Proteins in decellularized bovine oviduct extracellular matrix (rows 1–206 of 2472)

The oviduct (fallopian tube) has a muscular wall and a lining of ciliated and secretory epithelium. Bovine oviducts were decellularized to produce extracellular matrix for reproductive tissue models. Samples of two types, labelled F and L, are combined here.

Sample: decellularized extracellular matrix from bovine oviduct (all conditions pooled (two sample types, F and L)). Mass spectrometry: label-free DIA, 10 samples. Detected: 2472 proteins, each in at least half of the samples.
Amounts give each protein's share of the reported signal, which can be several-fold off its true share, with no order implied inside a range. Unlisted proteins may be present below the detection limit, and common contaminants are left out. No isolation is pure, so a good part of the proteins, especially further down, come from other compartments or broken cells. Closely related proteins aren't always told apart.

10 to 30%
Gene	Protein name
COL1A1	Collagen alpha-1(I) chain
DES	Desmin

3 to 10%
Gene	Name
COL1A2	Collagen alpha-2(I) chain
DPT	Dermatopontin
TPM1	Tropomyosin alpha-1 chain

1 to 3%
Gene	Name
ACTA1	Actin, alpha skeletal muscle
COL6A3	Collagen type VI alpha 3 chain
HSPB1	Heat shock protein beta-1
KRT19	Keratin, type I cytoskeletal 19
KRT8	Keratin, type II cytoskeletal 8
TGM2	Protein-glutamine gamma-glutamyltransferase 2
TUBA1D	Tubulin alpha-1D chain
VIM	Vimentin

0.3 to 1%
Gene name	Protein
ACTB/ACTG1	Actin, cytoplasmic 1
ALB	Albumin
ASPN	Asporin
BANF1	Barrier-to-autointegration factor
CLU	Clusterin
CNN1	Calponin-1
COL6A1	Collagen type VI alpha 1 chain
COL6A2	Collagen type VI alpha 2 chain
EEF1A1	Elongation factor 1-alpha 1
FLNA	Filamin A
GAPDH	Glyceraldehyde-3-phosphate dehydrogenase
H2BC12	Histone H2B type 1-K
HBA	Hemoglobin subunit alpha
HBB	Hemoglobin subunit beta
HSP90B1	Endoplasmin
LMNA	Lamin A/C
LUM	Lumican
MYL6	Myosin light polypeptide 6
MYL9	Myosin regulatory light polypeptide 9
NID1	NID1 protein
NID2	NID2 protein
OGN	Mimecan
TINAGL1	Tubulointerstitial nephritis antigen like 1
TUBB4B	Tubulin beta-4B chain
TUBB5	Tubulin beta-5 chain

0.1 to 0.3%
Symbol	Protein
A0A6B9SCV7	Ig lamda chain variable region
ACTG2	Actin, gamma-enteric smooth muscle
ACTN1	Alpha-actinin-1
AGR2	Anterior gradient 2, protein disulphide isomerase family member
ALDOA	Fructose-bisphosphate aldolase
ATP5F1B	ATP synthase F(1) complex catalytic subunit beta, mitochondrial
C3	Complement C3
CAPZA2	F-actin-capping protein subunit alpha-2
CAVIN1	Caveolae associated protein 1
COL12A1	Collagen alpha-1(XII) chain
COL14A1	Collagen type XIV alpha 1 chain
COL15A1	Collagen type XV alpha 1 chain
COL5A2	Collagen type V alpha 2 chain
EMILIN1	Elastin microfibril interfacer 1
FAM180B	Family with sequence similarity 180 member B
FGA	Fibrinogen alpha chain
FGB	Fibrinogen beta chain
FMOD	Fibromodulin
G3N0V0	Uncharacterized protein
GSN	Gelsolin
H2AJ	Histone H2A.J
H3-3A	Histone H3.3
H4C9	Histone H4
HOOK2	Hook microtubule tethering protein 2
HSP90AA1	Heat shock protein HSP 90-alpha
HSPA1B/HSPA1A	Heat shock 70 kDa protein 1B
HSPA5	Endoplasmic reticulum chaperone BiP
HSPA6	Heat shock protein family A (Hsp70) member 6
HSPA8	Heat shock cognate 71 kDa protein
HSPB6	Heat shock protein beta-6
HSPG2	Heparan sulfate proteoglycan 2
IGL@	IGL@ protein
ISYNA1	Inositol-3-phosphate synthase 1
KRT18	KRT18 protein
KRT7	Keratin, type II cytoskeletal 7
LAMB2	Laminin, beta 2 (laminin S)
LAMC1	Laminin subunit gamma 1
LGALS1	Galectin-1
LMNB1	LMNB1 protein
LSM8	U6 snRNA-associated Sm-like protein LSm8
MFAP2	Microfibrillar-associated protein 2
MFAP4	Microfibril-associated glycoprotein 4
MFAP5	Microfibrillar-associated protein 5
MYH11	MYH11 protein
PFDN1	Prefoldin subunit 1
POSTN	Periostin
PPIA	Peptidyl-prolyl cis-trans isomerase A
PPIB	Peptidyl-prolyl cis-trans isomerase B
PRDX1	Peroxiredoxin-1
PRDX2	Peroxiredoxin-2
PRDX4	Peroxiredoxin-4
PRELP	Prolargin
PTGES3	Prostaglandin E synthase 3
PTP	Lithostathine
S100A4	Protein S100-A4
SBSPON	Somatomedin-B and thrombospondin type-1 domain-containing protein
SEPTIN11	Septin-11
SEPTIN2	Septin-2
SFPQ	Splicing factor proline and glutamine rich
SYCN	Syncollin
SYNM	Synemin
TAGLN	Transgelin
TGFBI	Transforming growth factor-beta-induced protein ig-h3
TUBA4A	Tubulin alpha-4A chain
TUBB6	Tubulin beta-6 chain
VCL	Metavinculin
VTN	Vitronectin
YWHAZ	14-3-3 protein zeta/delta

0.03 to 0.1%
Symbol	Name
A0A3Q1LFQ2	Uncharacterized protein
A0A3Q1M3L6	Ig-like domain-containing protein
A2M	Alpha-2-macroglobulin
AHNAK	AHNAK nucleoprotein
ALDH3A2	Aldehyde dehydrogenase
ANXA1	Annexin A1
ANXA2	Annexin A2
ANXA5	Annexin A5
APOA1	Apolipoprotein A-I
ASRGL1	Isoaspartyl peptidase/L-asparaginase
ATP5F1A	ATP synthase F(1) complex subunit alpha, mitochondrial
BUB3	Mitotic checkpoint protein BUB3
CALM	Calmodulin
CAPS	Calcyphosin
CELA3B	Chymotrypsin-like elastase family, member 3B
CFH	Complement factor H
COL18A1	COL18A1 protein
COL3A1	Collagen alpha-1(III) chain
COL4A1	Collagen alpha-1(IV) chain
COL4A2	Collagen alpha-2(IV) chain
COL5A1	Collagen type V alpha 1 chain
COL5A3	Collagen type V alpha 3 chain
COPE	Coatomer subunit epsilon
COX5A	Cytochrome c oxidase subunit 5A, mitochondrial
CRIP1	Cysteine-rich protein 1
CROCC2	Ciliary rootlet coiled-coil, rootletin family member 2
CROCC2	Ciliary rootlet coiled-coil, rootletin family member 2
CUTA	Protein CutA
DCN	Decorin
DPYSL2	Dihydropyrimidinase-related protein 2
DPYSL3	DPYSL3 protein
EEF1D	Elongation factor 1-delta
EEF2	Elongation factor 2
EIF4A1	Eukaryotic initiation factor 4A-I
ELOC	Elongin-C
EZR	Ezrin
FBLN1	Fibulin-1
FBLN5	Fibulin-5
FBN1	Fibrillin-1
FGG	Fibrinogen gamma-B chain
FLNC	Filamin C
FN1	Fibronectin
G5E513	Ig mu chain C region
GC	Vitamin D-binding protein
GNAS	Guanine nucleotide-binding protein G(s) subunit alpha isoforms short
GNB1	Guanine nucleotide-binding protein G(I)/G(S)/G(T) subunit beta-1
GNB2	Guanine nucleotide-binding protein G(I)/G(S)/G(T) subunit beta-2
GPX1	Glutathione peroxidase 1
GPX3	Glutathione peroxidase 3
H1-3/H1-2	Histone H1.3
HNRNPA2B1	Heterogeneous nuclear ribonucleoproteins A2/B1
HNRNPH1	Heteroous nuclear ribonucleoprotein H1
HNRNPK	Heterogeneous nuclear ribonucleoprotein K
HNRNPM	Heteroous nuclear ribonucleoprotein M
ILK	Scaffold protein ILK
LAMA4	Laminin subunit alpha 4
LAMA5	Laminin subunit alpha 5
LAMB1	Laminin subunit beta 1
LMNB2	Lamin B2
LOC107131209	Uncharacterized protein
LPP	LIM domain containing preferred translocation partner in lipoma
LSM3	U6 snRNA-associated Sm-like protein LSm3
LTBP4	Latent transforming growth factor beta binding protein 4
MASP2	Mannan binding lectin serine peptidase 2
MAT2B	Methionine adenosyltransferase 2 subunit beta
MGP	Matrix Gla protein
MYH10	Myosin-10
MYL3	Myosin light chain 3
MYLK	Myosin light chain kinase, smooth muscle
OLFML1	Olfactomedin like 1
OLFML3	Olfactomedin-like protein 3
OVGP1	Oviduct-specific glycoprotein
P00974	Pancreatic trypsin inhibitor
PCBP1	Poly(rC)-binding protein 1
PDIA3	Protein disulfide-isomerase A3
PDIA6	Protein disulfide-isomerase A6
PFDN2	Prefoldin subunit 2
PKM	Pyruvate kinase
PLAC9	Placenta-specific protein 9
PLEC	Plectin
PRPF19	Pre-mRNA-processing factor 19
PYCR3	Pyrroline-5-carboxylate reductase 3
RACK1	Small ribosomal subunit protein RACK1
RPLP2	Large ribosomal subunit protein P2
RPS21	Small ribosomal subunit protein eS21
SEPTIN7	Septin-7
SERPINH1	Serpin H1
SNRPF	Small nuclear ribonucleoprotein F
SNRPG	Small nuclear ribonucleoprotein G
SRSF3	Serine/arginine-rich splicing factor 3
TLN1	Talin 1
TPM4	Tropomyosin 4
TUBB2A	Tubulin beta chain
TUFM	Elongation factor Tu, mitochondrial
UQCRC1	Cytochrome b-c1 complex subunit 1, mitochondrial
VCAN	Versican core protein
VDAC2	Non-selective voltage-gated ion channel VDAC2
VWA1	von Willebrand factor A domain-containing protein 1
YWHAE	14-3-3 protein epsilon
YWHAG	14-3-3 protein gamma

Desmin ranks above collagen I. Calponin-1, smooth-muscle myosin heavy chain, smooth-muscle gamma actin and synemin are also prominent, so remnants of the smooth-muscle wall persist. Keratins 8 and 19 reflect the epithelial lining.